rrp12 – Putative ribosomal RNA-processing protein 12, Schizosaccharomyces pombe

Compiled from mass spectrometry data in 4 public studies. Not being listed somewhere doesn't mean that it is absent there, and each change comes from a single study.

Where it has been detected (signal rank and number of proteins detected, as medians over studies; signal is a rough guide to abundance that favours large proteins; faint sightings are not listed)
- cultured cells | #780 of 3000 (2 studies, 710 to 850)

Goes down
- phosphate-free medium for 4 h vs before starvation, in Schizosaccharomyces pombe whole-cell lysates: 1.6x
- phosphate-free medium for 8 h vs before starvation, in Schizosaccharomyces pombe whole-cell lysates: 2.8x
- phosphate-free medium for 12 h vs before starvation, in Schizosaccharomyces pombe whole-cell lysates: 3.7x
- phosphate-free medium for 24 h vs before starvation, in Schizosaccharomyces pombe whole-cell lysates: 4.7x
- phosphate starvation for 12 h vs phosphate-replete medium, in culture medium of Schizosaccharomyces pombe cells grown in defined synthetic medium for 12 h: 2.8x (n=3)